Title: ACAD11, Acyl-CoA dehydrogenase family member 11 in Chlorocebus sabaeus

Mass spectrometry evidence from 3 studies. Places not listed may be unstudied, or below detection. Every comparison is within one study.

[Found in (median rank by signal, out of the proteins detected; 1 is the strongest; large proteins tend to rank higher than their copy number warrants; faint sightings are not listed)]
  COS-7 cells — #2800 of 7900 (1 study)
  Vero E6 cells (Chlorocebus sabaeus with Severe acute respiratory syndrome coronavirus 2) — #2500 of 5300 (2 studies, 2300 to 2800)
  Vero E6 cells — #2900 of 6100 (1 study)